## PF3D7_0720500 (Uncharacterized protein) in Plasmodium falciparum

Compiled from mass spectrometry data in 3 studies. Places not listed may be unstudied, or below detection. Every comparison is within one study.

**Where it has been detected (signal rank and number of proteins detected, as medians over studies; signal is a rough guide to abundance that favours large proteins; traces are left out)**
gametocytes: #620 of 4300 (1 study)
cultured cells: #1800 of 3800 (2 studies, 1700 to 1900)
asexual blood stage (Plasmodium falciparum with Homo sapiens): #2600 of 5900 (1 study)

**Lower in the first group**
GD1 knockout vs wild type, day 3 [Plasmodium falciparum gametocytes in cultured human red blood cells]: 1.8-fold (n=5)
GD1 knockout vs wild type, day 5 [Plasmodium falciparum gametocytes in cultured human red blood cells]: 1.6-fold (n=5)